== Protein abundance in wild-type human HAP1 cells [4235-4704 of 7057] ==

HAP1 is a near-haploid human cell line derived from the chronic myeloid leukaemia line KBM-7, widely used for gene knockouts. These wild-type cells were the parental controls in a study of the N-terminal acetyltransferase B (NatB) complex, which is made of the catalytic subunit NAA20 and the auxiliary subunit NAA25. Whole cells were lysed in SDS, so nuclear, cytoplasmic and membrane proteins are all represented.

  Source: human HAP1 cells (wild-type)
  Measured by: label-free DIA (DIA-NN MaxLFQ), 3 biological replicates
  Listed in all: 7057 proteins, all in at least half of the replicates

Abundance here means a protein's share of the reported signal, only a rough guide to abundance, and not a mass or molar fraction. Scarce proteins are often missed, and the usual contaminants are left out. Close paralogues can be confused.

DNA replication complex GINS protein PSF2 (GINS2): 20 ppm; Dual specificity mitogen-activated protein kinase kinase 2 (MAP2K2): 20 ppm; DNA replication complex GINS protein PSF3 (GINS3): 20 ppm; Inverted formin-2 (INF2): 20 ppm; Histone-lysine N-methyltransferase EZH2 (EZH2): 20 ppm; Zinc finger protein 318 (ZNF318): 20 ppm; Calcium-independent phospholipase A2-gamma (PNPLA8): 20 ppm; Epsin-2 (EPN2): 20 ppm; Ubinuclein-1 (UBN1): 20 ppm; Golgin subfamily A member 5 (GOLGA5): 20 ppm; 3-hydroxy-3-methylglutaryl-coenzyme A reductase (HMGCR): 20 ppm; Nucleoside diphosphate kinase 6 (NME6): 20 ppm; tRNA pseudouridine(38/39) synthase (PUS3): 20 ppm; Vacuolar protein sorting-associated protein 18 homolog (VPS18): 20 ppm; UDP-N-acetylhexosamine pyrophosphorylase (UAP1): 20 ppm; Protein LDOC1 (LDOC1): 20 ppm; Hypermethylated in cancer 2 protein (HIC2): 20 ppm; E3 ubiquitin-protein ligase TRIM4 (TRIM4): 20 ppm; Bifunctional UDP-N-acetylglucosamine 2-epimerase/N-acetylmannosamine kinase (GNE): 20 ppm; F-box-like/WD repeat-containing protein TBL1X (TBL1X/TBL1XR1): 20 ppm; Zinc finger protein 768 (ZNF768): 20 ppm; Protein O-linked-mannose beta-1,2-N-acetylglucosaminyltransferase 1 (POMGNT1): 20 ppm; Kinesin-like protein KIF1C (KIF1C/KIF1B/KIF1A): 20 ppm; VPS35 endosomal protein-sorting factor-like (VPS35L): 20 ppm.
Striatin-4 (STRN4): 20 ppm; Rootletin (CROCC): 20 ppm; Beta-adducin (ADD2): 20 ppm; Tyrosine-protein kinase transmembrane receptor ROR2 (ROR2): 20 ppm; E3 ubiquitin-protein ligase RNF25 (RNF25): 20 ppm; Ankyrin repeat and MYND domain-containing protein 2 (ANKMY2): 20 ppm; Choline/ethanolamine transporter FLVCR1 (FLVCR1): 20 ppm; Divergent protein kinase domain 1B (DIPK1B): 20 ppm; ELKS/Rab6-interacting/CAST family member 1 (ERC1): 20 ppm; CLK4-associating serine/arginine rich protein (CLASRP): 20 ppm; Zinc finger C3H1 domain-containing protein (ZFC3H1): 20 ppm; Cordon-bleu protein-like 1 (COBLL1): 20 ppm; Cytoplasmic tRNA 2-thiolation protein 1 (CTU1): 20 ppm; WW domain-binding protein 2 (WBP2): 20 ppm; Translin-associated protein X (TSNAX): 20 ppm; FAST kinase domain-containing protein 1, mitochondrial (FASTKD1): 20 ppm; Serine/threonine-protein kinase greatwall (MASTL): 20 ppm; Nectin-3 (NECTIN3): 20 ppm; Serine hydroxymethyltransferase, cytosolic (SHMT1): 20 ppm; Histone-lysine N-methyltransferase SETDB1 (SETDB1): 20 ppm; ADP-ribose pyrophosphatase, mitochondrial (NUDT9): 20 ppm; Transcription termination factor 4, mitochondrial (MTERF4): 20 ppm; Transmembrane protein 131 (TMEM131): 20 ppm; Alpha- and gamma-adaptin-binding protein p34 (AAGAB): 20 ppm.
Membrane cofactor protein (CD46): 20 ppm; Selenocysteine lyase (SCLY): 20 ppm; Ubiquitin carboxyl-terminal hydrolase isozyme L3 (UCHL3): 20 ppm; Leukocyte receptor cluster member 8 (LENG8): 20 ppm; Transcription factor AP-4 (TFAP4): 20 ppm; TBC1 domain family member 23 (TBC1D23): 20 ppm; V-type proton ATPase subunit D (ATP6V1D): 19 ppm; Protein O-linked-mannose beta-1,4-N-acetylglucosaminyltransferase 2 (POMGNT2): 19 ppm; SPARC (SPARC): 19 ppm; Alanine aminotransferase 2 (GPT2): 19 ppm; Metal transporter CNNM3 (CNNM3): 19 ppm; Phosphofurin acidic cluster sorting protein 1 (PACS1): 19 ppm; Glutamate--cysteine ligase regulatory subunit (GCLM): 19 ppm; Transcription initiation factor TFIID subunit 1 (TAF1): 19 ppm; 2-methoxy-6-polyprenyl-1,4-benzoquinol methylase, mitochondrial (COQ5): 19 ppm; Protein Hook homolog 3 (HOOK3): 19 ppm; Histone-lysine N-methyltransferase SUV39H1 (SUV39H1): 19 ppm; Paraneoplastic antigen Ma2 (PNMA2): 19 ppm; Histone chaperone ASF1B (ASF1B): 19 ppm; Transmembrane protein 223 (TMEM223): 19 ppm; Guanidinoacetate N-methyltransferase (GAMT): 19 ppm; Tetratricopeptide repeat protein 27 (TTC27): 19 ppm; Signal transducing adapter molecule 1 (STAM): 19 ppm; Cytohesin-3 (CYTH3/CYTH2): 19 ppm.
Proton-transporting V-type ATPase complex assembly regulator TMEM9 (TMEM9): 19 ppm; Serine/threonine-protein phosphatase 6 regulatory subunit 2 (PPP6R2): 19 ppm; Polyhomeotic-like protein 2 (PHC2): 19 ppm; Refilin-B (RFLNB): 19 ppm; Dachshund homolog 1 (DACH1): 19 ppm; PHD finger protein 20-like protein 1 (PHF20L1): 19 ppm; NADH dehydrogenase [ubiquinone] iron-sulfur protein 6, mitochondrial (NDUFS6): 19 ppm; RNA-binding protein with multiple splicing 2 (RBPMS2): 19 ppm; Acyl carrier protein, mitochondrial (NDUFAB1): 19 ppm; SLIT and NTRK-like protein 2 (SLITRK2): 19 ppm; MAGUK p55 subfamily member 2 (MPP2): 19 ppm; Zinc finger CCCH-type antiviral protein 1-like (ZC3HAV1L): 19 ppm; Splicing factor Cactin (CACTIN): 19 ppm; Phosphatidylinositol 5-phosphate 4-kinase type-2 gamma (PIP4K2C): 19 ppm; WD repeat-containing protein 55 (WDR55): 19 ppm; Peroxisomal membrane protein 2 (PXMP2): 19 ppm; Complex I intermediate-associated protein 30, mitochondrial (NDUFAF1): 19 ppm; Pre-B-cell leukemia transcription factor-interacting protein 1 (PBXIP1): 19 ppm; Putative RNA-binding protein 15B (RBM15B): 19 ppm; DNA repair protein RAD51 homolog 1 (RAD51): 19 ppm; Putative GTP-binding protein 6 (GTPBP6): 19 ppm; Ankyrin repeat domain-containing protein 27 (ANKRD27): 19 ppm; Mitotic checkpoint serine/threonine-protein kinase BUB1 (BUB1): 19 ppm; Serine/threonine-protein kinase PAK 3 (PAK3/PAK1/PAK2): 19 ppm.
Serine/threonine-protein kinase MRCK beta (CDC42BPB): 19 ppm; Tyrosine-protein kinase JAK1 (JAK1): 19 ppm; Twinkle mtDNA helicase (TWNK): 19 ppm; COMM domain-containing protein 3 (COMMD3): 19 ppm; Mitogen-activated protein kinase 14 (MAPK14): 19 ppm; Ankyrin repeat domain-containing protein 11 (ANKRD11): 19 ppm; Zinc finger protein 22 (ZNF22): 19 ppm; Histone acetyltransferase KAT8 (KAT8): 19 ppm; COUP transcription factor 2 (NR2F2): 19 ppm; UbiA prenyltransferase domain-containing protein 1 (UBIAD1): 19 ppm; Ataxin-2 (ATXN2): 19 ppm; Palmitoyltransferase ZDHHC3 (ZDHHC3): 19 ppm; Nuclear receptor corepressor 2 (NCOR2): 19 ppm; E3 SUMO-protein ligase NSE2 (NSMCE2): 19 ppm; Protein jagunal homolog 1 (JAGN1): 19 ppm; Obscurin-like protein 1 (OBSL1): 19 ppm; Bone morphogenetic protein receptor type-1A (BMPR1A): 19 ppm; Zinc transporter 7 (SLC30A7): 19 ppm; Beta-parvin (PARVB): 19 ppm; Glutathione S-transferase LANCL1 (LANCL1): 19 ppm; 3'-5' exoribonuclease 1 (ERI1): 19 ppm; Pseudouridine-5'-phosphatase (PUDP): 19 ppm; Uracil-DNA glycosylase (UNG): 19 ppm; Coiled-coil domain-containing protein 71 (CCDC71): 19 ppm.
Presenilin-1 (PSEN1/PSEN2): 19 ppm; WAS protein family homolog 6 (WASH6P): 19 ppm; Tripartite motif-containing protein 26 (TRIM26): 19 ppm; NCK-interacting protein with SH3 domain (NCKIPSD): 19 ppm; SLAIN motif-containing protein 2 (SLAIN2): 19 ppm; Inosine triphosphate pyrophosphatase (ITPA): 19 ppm; Telomerase Cajal body protein 1 (WRAP53): 19 ppm; Alpha-tectorin (TECTA): 19 ppm; GDP-Man:Man(3)GlcNAc(2)-PP-Dol alpha-1,2-mannosyltransferase (ALG11): 19 ppm; WD repeat-containing protein 81 (WDR81): 19 ppm; ATP-binding cassette sub-family C member 5 (ABCC5): 19 ppm; Ganglioside GM2 activator (GM2A): 19 ppm; 5'(3')-deoxyribonucleotidase, cytosolic type (NT5C): 19 ppm; 40S small subunit processome assembly factor 1 (FSAF1): 19 ppm; Serine/threonine-protein kinase RIO2 (RIOK2): 19 ppm; Charged multivesicular body protein 4a (CHMP4A): 19 ppm; WD repeat-containing protein 48 (WDR48): 19 ppm; Probable ATP-dependent RNA helicase DHX35 (DHX35): 19 ppm; MAP3K12-binding inhibitory protein 1 (MBIP): 19 ppm; Probable ATP-dependent RNA helicase DHX40 (DHX40): 19 ppm; Lysosomal alpha-glucosidase (GAA): 19 ppm; Ras-related protein Rab-24 (RAB24): 19 ppm; Zinc finger protein 800 (ZNF800): 19 ppm; PDZ domain-containing protein 8 (PDZD8): 19 ppm.
PDZ and LIM domain protein 2 (PDLIM2): 19 ppm; LIM and senescent cell antigen-like-containing domain protein 1 (LIMS1): 19 ppm; Ribosomal oxygenase 2 (RIOX2): 19 ppm; Hippocalcin-like protein 1 (HPCAL1): 19 ppm; BMP-2-inducible protein kinase (BMP2K): 19 ppm; Steroid hormone receptor ERR1 (ESRRA): 19 ppm; Rho GTPase-activating protein 11A (ARHGAP11A): 19 ppm; Tyrosine-protein phosphatase non-receptor type 23 (PTPN23): 19 ppm; ADP-ribosylation factor GTPase-activating protein 1 (ARFGAP1): 19 ppm; Vang-like protein 1 (VANGL1): 19 ppm; Protein mono-ADP-ribosyltransferase PARP16 (PARP16): 19 ppm; Uncharacterized protein KIAA1143 (KIAA1143): 18 ppm; tRNA (guanine-N(7)-)-methyltransferase non-catalytic subunit WDR4 (WDR4): 18 ppm; Bcl2-associated agonist of cell death (BAD): 18 ppm; Tropomodulin-2 (TMOD2): 18 ppm; Protein arginine N-methyltransferase 7 (PRMT7): 18 ppm; AN1-type zinc finger protein 5 (ZFAND5): 18 ppm; Receptor expression-enhancing protein 2 (REEP2): 18 ppm; E3 ubiquitin-protein ligase UHRF2 (UHRF2): 18 ppm; COP9 signalosome complex subunit 7b (COPS7B): 18 ppm; Regulator of nonsense transcripts 2 (UPF2): 18 ppm; Genetic suppressor element 1 (GSE1): 18 ppm; ADP-ribosylation factor-like protein 6-interacting protein 4 (ARL6IP4): 18 ppm; Fibrillin-2 (FBN2): 18 ppm.
E3 ubiquitin-protein ligase RNF213 (RNF213): 18 ppm; Zinc finger protein 595 (ZNF595): 18 ppm; Kunitz-type protease inhibitor 1 (SPINT1): 18 ppm; Attractin (ATRN): 18 ppm; tRNA (cytidine(32)/guanosine(34)-2'-O)-methyltransferase (FTSJ1): 18 ppm; Biogenesis of lysosome-related organelles complex 1 subunit 1 (BLOC1S1): 18 ppm; Vacuolar protein sorting-associated protein 51 homolog (VPS51): 18 ppm; Telomerase-binding protein EST1A (SMG6): 18 ppm; BAG family molecular chaperone regulator 5 (BAG5): 18 ppm; Probable proline--tRNA ligase, mitochondrial (PARS2): 18 ppm; COMM domain-containing protein 2 (COMMD2): 18 ppm; Allograft inflammatory factor 1-like (AIF1L): 18 ppm; Acyl-CoA-binding domain-containing protein 5 (ACBD5): 18 ppm; Histone deacetylase complex subunit SAP30 (SAP30): 18 ppm; U5 small nuclear ribonucleoprotein TSSC4 (TSSC4): 18 ppm; Nuclear factor NF-kappa-B p100 subunit (NFKB2): 18 ppm; Sphingosine kinase 2 (SPHK2): 18 ppm; Nonsense-mediated mRNA decay factor SMG9 (SMG9): 18 ppm; Ephrin type-B receptor 4 (EPHB4): 18 ppm; ER degradation-enhancing alpha-mannosidase-like protein 3 (EDEM3): 18 ppm; Histone-lysine N-methyltransferase, H3 lysine-36 specific (NSD1): 18 ppm; Leucine-rich repeats and immunoglobulin-like domains protein 1 (LRIG1): 18 ppm; LanC-like protein 2 (LANCL2): 18 ppm; Caspase-8 (CASP8): 18 ppm.
RNA polymerase II-associated protein 1 (RPAP1): 18 ppm; 3-ketodihydrosphingosine reductase (KDSR): 18 ppm; Protocadherin-18 (PCDH18): 18 ppm; Casein kinase I isoform delta (CSNK1D/CSNK1E): 18 ppm; tRNA (cytosine(72)-C(5))-methyltransferase NSUN6 (NSUN6): 18 ppm; Protein FAM8A1 (FAM8A1): 18 ppm; DENN domain-containing protein 11 (DENND11): 18 ppm; Smoothelin (SMTN): 18 ppm; DNA/RNA-binding protein KIN17 (KIN): 18 ppm; Transcription initiation factor TFIID subunit 12 (TAF12): 18 ppm; Pantothenate kinase 2, mitochondrial (PANK2): 18 ppm; Cyclin-H (CCNH): 18 ppm; Glucose-induced degradation protein 8 homolog (GID8): 18 ppm; COUP transcription factor 1 (NR2F1/NR2F2): 18 ppm; Phosphatidylinositol transfer protein alpha isoform (PITPNA): 18 ppm; Cadherin-10 (CDH10): 18 ppm; Glutamate--cysteine ligase catalytic subunit (GCLC): 18 ppm; CD99 antigen-like protein 2 (CD99L2): 18 ppm; FAD-dependent oxidoreductase domain-containing protein 2 (FOXRED2): 18 ppm; CCR4-NOT transcription complex subunit 3 (CNOT3): 18 ppm; T-cell immunomodulatory protein (ITFG1): 18 ppm; Terminal uridylyltransferase 4 (TUT4): 18 ppm; Dol-P-Man:Man(7)GlcNAc(2)-PP-Dol alpha-1,6-mannosyltransferase (ALG12): 18 ppm; Sorting nexin-4 (SNX4): 18 ppm.
Neurabin-2 (PPP1R9B): 18 ppm; Neutral cholesterol ester hydrolase 1 (NCEH1): 18 ppm; Biorientation of chromosomes in cell division protein 1-like 1 (BOD1L1): 18 ppm; Cyclin-dependent kinase 17 (CDK17): 18 ppm; Oxysterol-binding protein-related protein 11 (OSBPL11): 18 ppm; BRISC complex subunit Abraxas 2 (ABRAXAS2): 18 ppm; EKC/KEOPS complex subunit LAGE3 (LAGE3): 18 ppm; Acetyl-coenzyme A synthetase, cytoplasmic (ACSS2): 18 ppm; Steroid receptor RNA activator 1 (SRA1): 18 ppm; Sodium-dependent phosphate transporter 1 (SLC20A1): 18 ppm; Iron-sulfur cluster assembly 1 homolog, mitochondrial (ISCA1): 18 ppm; Deaminated glutathione amidase (NIT1): 18 ppm; Heat shock 70 kDa protein 12A (HSPA12A): 18 ppm; UBX domain-containing protein 6 (UBXN6): 18 ppm; RNA-binding protein MEX3A (MEX3A): 18 ppm; Cellular retinoic acid-binding protein 2 (CRABP2): 18 ppm; Coiled-coil domain-containing protein 85B (CCDC85B): 18 ppm; Oxysterol-binding protein-related protein 3 (OSBPL3): 18 ppm; NADH dehydrogenase [ubiquinone] iron-sulfur protein 4, mitochondrial (NDUFS4): 18 ppm; Caspase activity and apoptosis inhibitor 1 (CAAP1): 18 ppm; FAD-linked sulfhydryl oxidase ALR (GFER): 18 ppm; E3 ubiquitin-protein ligase HECTD3 (HECTD3): 18 ppm; KN motif and ankyrin repeat domain-containing protein 1 (KANK1): 18 ppm; Mevalonate kinase (MVK): 18 ppm.
Outer dense fiber protein 2 (ODF2): 18 ppm; Protein diaphanous homolog 2 (DIAPH2): 18 ppm; Ferric-chelate reductase 1 (FRRS1): 18 ppm; Long-chain fatty acid transport protein 3 (SLC27A3): 18 ppm; WW domain-binding protein 4 (WBP4): 18 ppm; NHS-like protein 1 (NHSL1): 18 ppm; Rho family-interacting cell polarization regulator 1 (RIPOR1): 18 ppm; Nucleoside diphosphate kinase homolog 7 (NME7): 18 ppm; CWF19-like protein 2 (CWF19L2): 18 ppm; Protein MIS12 homolog (MIS12): 18 ppm; Apoptosis-stimulating of p53 protein 2 (TP53BP2): 18 ppm; DEP domain-containing protein 1B (DEPDC1B): 18 ppm; Calpain-5 (CAPN5): 18 ppm; Lysophospholipid acyltransferase LPCAT4 (LPCAT4): 18 ppm; Porphobilinogen deaminase (HMBS): 18 ppm; Nuclear speckle splicing regulatory protein 1 (NSRP1): 18 ppm; Beta-1,4-galactosyltransferase 1 (B4GALT1): 18 ppm; Protein ABHD15 (ABHD15): 18 ppm; Battenin (CLN3): 18 ppm; High affinity copper uptake protein 1 (SLC31A1): 18 ppm; Exportin-6 (XPO6): 18 ppm; RNA polymerase II subunit A C-terminal domain phosphatase (CTDP1): 18 ppm; Replication termination factor 2 (RTF2): 18 ppm; 26S proteasome non-ATPase regulatory subunit 10 (PSMD10): 18 ppm.
Guided entry of tail-anchored proteins factor 1 (GET1): 18 ppm; Regulator of G-protein signaling 10 (RGS10): 18 ppm; Cysteine-rich protein 2-binding protein (KAT14): 18 ppm; NBAS subunit of NRZ tethering complex (NBAS): 18 ppm; Arsenite methyltransferase (AS3MT): 18 ppm; Sushi domain-containing protein 5 (SUSD5): 18 ppm; UPF0711 protein C18orf21 (C18orf21): 18 ppm; Ashwin (C2orf49): 18 ppm; RNA-binding protein 33 (RBM33): 18 ppm; RecQ-mediated genome instability protein 1 (RMI1): 18 ppm; Protein sel-1 homolog 1 (SEL1L): 18 ppm; PAX-interacting protein 1 (PAXIP1): 18 ppm; tRNA (guanine(10)-N(2))-methyltransferase TRMT11 (TRMT11): 18 ppm; Protein max (MAX): 18 ppm; Denticleless protein homolog (DTL): 18 ppm; Guanine nucleotide-binding protein G(I)/G(S)/G(O) subunit gamma-5 (GNG5): 18 ppm; Protein transport protein Sec61 subunit alpha isoform 2 (SEC61A2): 18 ppm; Cell division cycle-associated 7-like protein (CDCA7L): 18 ppm; Coiled-coil domain-containing protein 43 (CCDC43): 17 ppm; DENN domain-containing protein 4C (DENND4C): 17 ppm; Caspase-7 (CASP7): 17 ppm; Retinal rod rhodopsin-sensitive cGMP 3',5'-cyclic phosphodiesterase subunit delta (PDE6D): 17 ppm; Fibroblast growth factor receptor 1 (FGFR1): 17 ppm; Splicing regulator ARVCF (ARVCF): 17 ppm.
Zinc finger CCCH domain-containing protein 7A (ZC3H7A): 17 ppm; Tubulin-specific chaperone cofactor E-like protein (TBCEL): 17 ppm; Dystonin (DST): 17 ppm; Leucine-rich repeat-containing protein 41 (LRRC41): 17 ppm; Contactin-associated protein 1 (CNTNAP1): 17 ppm; Kinesin light chain 2 (KLC2): 17 ppm; Upstream stimulatory factor 1 (USF1): 17 ppm; Syntaxin-16 (STX16): 17 ppm; Unconventional myosin-VI (MYO6): 17 ppm; Myc box-dependent-interacting protein 1 (BIN1): 17 ppm; Charged multivesicular body protein 2b (CHMP2B): 17 ppm; Transmembrane protein 65 (TMEM65): 17 ppm; Kinetochore-associated protein DSN1 homolog (DSN1): 17 ppm; EKC/KEOPS complex subunit TPRKB (TPRKB): 17 ppm; Mitogen-activated protein kinase kinase kinase kinase 5 (MAP4K5): 17 ppm; Histone-lysine N-methyltransferase SETD2 (SETD2): 17 ppm; N-alpha-acetyltransferase 20 (NAA20): 17 ppm; Protein DPCD (DPCD): 17 ppm; Motile sperm domain-containing protein 2 (MOSPD2): 17 ppm; Sodium- and chloride-dependent creatine transporter 1 (SLC6A8): 17 ppm; BolA-like protein 3 (BOLA3): 17 ppm; Zinc transporter SLC39A7 (SLC39A7): 17 ppm; Nucleus accumbens-associated protein 1 (NACC1): 17 ppm; Ribonuclease 3 (DROSHA): 17 ppm.
Late secretory pathway protein AVL9 homolog (AVL9): 17 ppm; Natural resistance-associated macrophage protein 2 (SLC11A2): 17 ppm; Junctional adhesion molecule B (JAM2): 17 ppm; Phosphatidylinositol-3,5-bisphosphate 3-phosphatase MTMR2 (MTMR2): 17 ppm; Protein cereblon (CRBN): 17 ppm; PHD finger protein 10 (PHF10): 17 ppm; Cyclin-T1 (CCNT1): 17 ppm; UPF0461 protein C5orf24 (C5orf24): 17 ppm; Ras-related protein Rab-15 (RAB15): 17 ppm; Transmembrane protein 177 (TMEM177): 17 ppm; Transcriptional adapter 2-beta (TADA2B): 17 ppm; Alpha-(1,6)-fucosyltransferase (FUT8): 17 ppm; ATPase family AAA domain-containing protein 5 (ATAD5): 17 ppm; Rotatin (RTTN): 17 ppm; Polyamine-transporting ATPase 13A3 (ATP13A3): 17 ppm; Endothelial protein C receptor (PROCR): 17 ppm; Pseudouridylate synthase TRUB2, mitochondrial (TRUB2): 17 ppm; Zinc finger CCCH-type with G patch domain-containing protein (ZGPAT): 17 ppm; Centromere protein I (CENPI): 17 ppm; SLIT-ROBO Rho GTPase-activating protein 2 (SRGAP2): 17 ppm; Neurofibromin (NF1): 17 ppm; Chondroitin sulfate synthase 1 (CHSY1): 17 ppm; Histone acetyltransferase KAT5 (KAT5): 17 ppm; Leucine-rich repeat protein SHOC-2 (SHOC2): 17 ppm.
Protein Shroom3 (SHROOM3): 17 ppm; Probable E3 ubiquitin-protein ligase HERC4 (HERC4): 17 ppm; Phosphorylase b kinase regulatory subunit alpha, liver isoform (PHKA2): 17 ppm; Signal transducer and activator of transcription 2 (STAT2): 17 ppm; Peroxisomal membrane protein 4 (PXMP4): 17 ppm, found in 2 of 3; High affinity cAMP-specific and IBMX-insensitive 3',5'-cyclic phosphodiesterase 8A (PDE8A): 17 ppm; Serine/Arginine-related protein 53 (RSRC1): 17 ppm; Ubiquitin-like modifier-activating enzyme ATG7 (ATG7): 17 ppm; Zinc finger protein 143 (ZNF143): 17 ppm; Cyclin-dependent kinases regulatory subunit 2 (CKS2): 17 ppm; UL16-binding protein 1 (ULBP1): 17 ppm; Retinitis pigmentosa 9 protein (RP9): 17 ppm; Phospholipid transfer protein C2CD2L (C2CD2L): 17 ppm; Protein phosphatase 1F (PPM1F): 17 ppm; Suppressor APC domain-containing protein 2 (SAPCD2): 17 ppm; Nucleotide exchange factor SIL1 (SIL1): 17 ppm; Zinc finger protein 281 (ZNF281): 17 ppm; cGMP-inhibited 3',5'-cyclic phosphodiesterase 3B (PDE3B): 17 ppm; Ubiquitin carboxyl-terminal hydrolase BAP1 (BAP1): 17 ppm; Zinc finger protein OZF (ZNF146): 17 ppm; Integral membrane protein 2B (ITM2B): 17 ppm; SHC-transforming protein 1 (SHC1): 17 ppm; Methionine synthase (MTR): 17 ppm; E3 ubiquitin-protein ligase HERC2 (HERC2): 17 ppm.
Nexilin (NEXN): 17 ppm; Alpha-1,3-mannosyl-glycoprotein 4-beta-N-acetylglucosaminyltransferase B (MGAT4B): 17 ppm; Y+L amino acid transporter 2 (SLC7A6): 17 ppm; Glucose-6-phosphate exchanger SLC37A4 (SLC37A4): 17 ppm; POU domain, class 2, transcription factor 1 (POU2F1): 17 ppm; TATA-binding protein-associated factor 172 (BTAF1): 17 ppm; Superkiller complex protein 3 (SKIC3): 17 ppm; ADP-ribosylation factor-binding protein GGA3 (GGA3): 17 ppm; Conserved oligomeric Golgi complex subunit 4 (COG4): 17 ppm; E3 ubiquitin-protein ligase CBL-B (CBLB): 17 ppm; Ras-related protein Rab-2B (RAB2B): 17 ppm; RAC-alpha serine/threonine-protein kinase (AKT1): 17 ppm; Serine/threonine-protein kinase TBK1 (TBK1): 17 ppm; Sentrin-specific protease 1 (SENP1): 17 ppm; Reticulon-4 receptor-like 2 (RTN4RL2): 17 ppm; Interferon-induced protein with tetratricopeptide repeats 5 (IFIT5): 17 ppm; Protein phosphatase EYA3 (EYA3): 17 ppm; Transient receptor potential cation channel subfamily M member 4 (TRPM4): 17 ppm; Protein disulfide-isomerase A5 (PDIA5): 17 ppm; AP-3 complex subunit sigma-2 (AP3S2): 17 ppm; Insulin-like growth factor 1 receptor (IGF1R): 17 ppm; Nicotinate phosphoribosyltransferase (NAPRT): 17 ppm; Arf-GAP with coiled-coil, ANK repeat and PH domain-containing protein 2 (ACAP2): 17 ppm; SCY1-like protein 2 (SCYL2): 17 ppm.
Leucine carboxyl methyltransferase 1 (LCMT1): 17 ppm; Syndetin (VPS50): 17 ppm; AP-1 complex subunit gamma-like 2 (AP1G2): 17 ppm; Cerebellar degeneration-related protein 2 (CDR2): 17 ppm; Band 4.1-like protein 5 (EPB41L5): 17 ppm; Mammalian ependymin-related protein 1 (EPDR1): 17 ppm; Zinc finger protein 581 (ZNF581): 17 ppm; ADP-ribosylation factor 5 (ARF5): 17 ppm; A-kinase anchor protein 9 (AKAP9): 17 ppm; Protein FAM193A (FAM193A): 17 ppm; Calcium/calmodulin-dependent protein kinase type II subunit gamma (CAMK2G): 17 ppm; Serine-protein kinase ATM (ATM): 17 ppm; Ubiquinone biosynthesis protein COQ9, mitochondrial (COQ9): 17 ppm; Beta-adrenergic receptor kinase 1 (GRK2): 17 ppm; E3 ubiquitin-protein transferase MAEA (MAEA): 17 ppm; Triokinase/FMN cyclase (TKFC): 17 ppm; Microprocessor complex subunit DGCR8 (DGCR8): 17 ppm; Phosphopantothenate--cysteine ligase (PPCS): 17 ppm; Uridine-cytidine kinase-like 1 (UCKL1): 17 ppm; Charged multivesicular body protein 7 (CHMP7): 17 ppm; Centrosomal protein of 135 kDa (CEP135): 17 ppm; Acetyl-coenzyme A transporter 1 (SLC33A1): 17 ppm; Undifferentiated embryonic cell transcription factor 1 (UTF1): 17 ppm; Myc-associated zinc finger protein (MAZ): 17 ppm.
F-box only protein 38 (FBXO38): 17 ppm; Vacuolar protein sorting-associated protein 72 homolog (VPS72): 17 ppm; Medium-chain acyl-CoA ligase ACSF2, mitochondrial (ACSF2): 17 ppm; TBC1 domain family member 4 (TBC1D4): 17 ppm; Leucine-rich repeat-containing protein 57 (LRRC57): 17 ppm; Stromal interaction molecule 2 (STIM2): 17 ppm; M-phase inducer phosphatase 3 (CDC25C): 16 ppm; R3H and coiled-coil domain-containing protein 1 (R3HCC1): 16 ppm; UPF0488 protein C8orf33 (C8orf33): 16 ppm; Coactosin-like protein (COTL1): 16 ppm; General transcription and DNA repair factor IIH helicase subunit XPD (ERCC2): 16 ppm; F-box/WD repeat-containing protein 11 (FBXW11/BTRC): 16 ppm; TBC1 domain family member 13 (TBC1D13): 16 ppm; Vesicle transport protein USE1 (USE1): 16 ppm; ATP synthase subunit s, mitochondrial (DMAC2L): 16 ppm; Rho guanine nucleotide exchange factor 39 (ARHGEF39): 16 ppm; Fas apoptotic inhibitory molecule 1 (FAIM): 16 ppm; Putative WAS protein family homolog 3 (WASH3P/WASH2P): 16 ppm; Mitochondrial glutathione transporter SLC25A40 (SLC25A40): 16 ppm; E3 ubiquitin-protein ligase RNF138 (RNF138): 16 ppm; A-kinase anchor protein 13 (AKAP13): 16 ppm; Propionyl-CoA carboxylase alpha chain, mitochondrial (PCCA): 16 ppm; Zinc finger protein 644 (ZNF644): 16 ppm; PSME3-interacting protein (PSME3IP1): 16 ppm.
Myeloid differentiation primary response protein MyD88 (MYD88): 16 ppm; Metalloproteinase inhibitor 1 (TIMP1): 16 ppm; Putative ribosome-binding factor A, mitochondrial (RBFA): 16 ppm; Pre-mRNA-splicing factor SYF2 (SYF2): 16 ppm; Neuronal-specific septin-3 (SEPTIN3): 16 ppm, found in 2 of 3; Diacylglycerol lipase-beta (DAGLB): 16 ppm; Terminal nucleotidyltransferase 4B (TENT4B): 16 ppm; Cytochrome P450 2S1 (CYP2S1): 16 ppm; Nidogen-1 (NID1): 16 ppm; Dol-P-Man:Man(5)GlcNAc(2)-PP-Dol alpha-1,3-mannosyltransferase (ALG3): 16 ppm; 2-(3-amino-3-carboxypropyl)histidine synthase subunit 2 (DPH2): 16 ppm; Serine/threonine-protein kinase TAO1 (TAOK1): 16 ppm; Lipoyl synthase, mitochondrial (LIAS): 16 ppm; Nuclear nucleic acid-binding protein C1D (C1D): 16 ppm; E3 ubiquitin-protein ligase makorin-2 (MKRN2): 16 ppm; Signal-induced proliferation-associated 1-like protein 2 (SIPA1L2): 16 ppm; Hypoxia-inducible factor 1-alpha inhibitor (HIF1AN): 16 ppm; Lysine-specific histone demethylase 2 (KDM1B): 16 ppm; Cyclic GMP-AMP synthase (CGAS): 16 ppm; Mitochondrial fission regulator 1-like (MTFR1L): 16 ppm; Peptidase inhibitor 15 (PI15): 16 ppm; Dihydropyrimidinase-related protein 4 (DPYSL4): 16 ppm; EF-hand calcium-binding domain-containing protein 14 (EFCAB14): 16 ppm; TRIO and F-actin-binding protein (TRIOBP): 16 ppm.
E3 SUMO-protein ligase PIAS1 (PIAS1): 16 ppm; RAD51-associated protein 1 (RAD51AP1): 16 ppm; TLC domain-containing protein 4 (TLCD4): 16 ppm; Iron-sulfur cluster co-chaperone protein HscB (HSCB): 16 ppm; Protein canopy homolog 4 (CNPY4): 16 ppm; Glucoside xylosyltransferase 1 (GXYLT1): 16 ppm; Acetoacetyl-CoA synthetase (AACS): 16 ppm; Methyl-CpG-binding domain protein 2 (MBD2): 16 ppm; Deoxyhypusine synthase (DHPS): 16 ppm; Inhibitor of growth protein 5 (ING5): 16 ppm; CCR4-NOT transcription complex subunit 11 (CNOT11): 16 ppm; Serine/threonine-protein phosphatase 6 regulatory ankyrin repeat subunit A (ANKRD28): 16 ppm; Deubiquitinating protein VCPIP1 (VCPIP1): 16 ppm; tRNA 2'-phosphotransferase 1 (TRPT1): 16 ppm.